Bacteroides thetaiotaomicron BT_4488 (DNA-(apurinic or apyrimidinic site) lyase (EC 4.2.99.18))

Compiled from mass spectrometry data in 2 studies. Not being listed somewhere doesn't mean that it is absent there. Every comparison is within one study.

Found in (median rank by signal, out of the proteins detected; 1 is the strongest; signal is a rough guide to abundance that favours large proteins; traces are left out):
cultured cells  #1400 of 2000 (2 studies, 1200 to 1500)

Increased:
whole cells of Bacteroides thetaiotaomicron VPI-5482; BT1221 (G6PDH) deletion vs wild type: 3.1× (n=6)
whole cells of Bacteroides thetaiotaomicron VPI-5482; rokA (glucokinase) deletion vs wild type: 6.8× (n=5)
whole cells of Bacteroides thetaiotaomicron VPI-5482; rokA deletion in ppGpp0 background vs ppGpp0 alone: 8.6× (n=6)